Title: NADH dehydrogenase [ubiquinone] 1 alpha subcomplex subunit 2 (NDUFA2) in Macaca fascicularis [Q4R5E2]

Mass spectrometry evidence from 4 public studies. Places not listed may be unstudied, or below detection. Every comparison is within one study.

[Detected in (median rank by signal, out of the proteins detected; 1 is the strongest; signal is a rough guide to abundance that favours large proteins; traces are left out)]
- spinal cord [no. 1100 of 5200 (1 study)]
- liver [no. 990 of 4300 (1 study)]
- cerebral cortex [no. 1200 of 5300 (1 study)]
- sperm [no. 820 of 1500 (1 study)]

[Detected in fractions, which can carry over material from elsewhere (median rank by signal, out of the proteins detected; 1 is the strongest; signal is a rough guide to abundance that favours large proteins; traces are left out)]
- cerebral cortex, synaptosomes [no. 190 of 7900 (1 study)]